## VCAM1, Vascular cell adhesion molecule-1 7D variant, Bos taurus

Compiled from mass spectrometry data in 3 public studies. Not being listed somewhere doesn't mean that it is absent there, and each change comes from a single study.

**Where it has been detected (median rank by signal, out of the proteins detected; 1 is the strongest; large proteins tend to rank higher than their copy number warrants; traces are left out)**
- testis — rank 2900 of 4400 (1 study)

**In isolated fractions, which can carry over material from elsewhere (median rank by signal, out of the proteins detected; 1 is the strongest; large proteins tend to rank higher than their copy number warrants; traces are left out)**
- blood serum, filter-retained particles — rank 320 of 1100 (1 study)

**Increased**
- culture medium of knee articular cartilage explants from 1-2-week-old calves; TNFα/IL-6/sIL-6R cytokines vs untreated: 26x (n=3)
- culture medium of knee articular cartilage explants from 1-2-week-old calves; injury plus cytokines vs untreated: 29x (n=3)

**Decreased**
- culture medium of knee articular cartilage explants from 1-2-week-old calves; dexamethasone vs none, both with cytokines: 15x (n=3)
- culture medium of knee articular cartilage explants from 1-2-week-old calves; dexamethasone vs none, both with injury plus cytokines: 16x (n=3)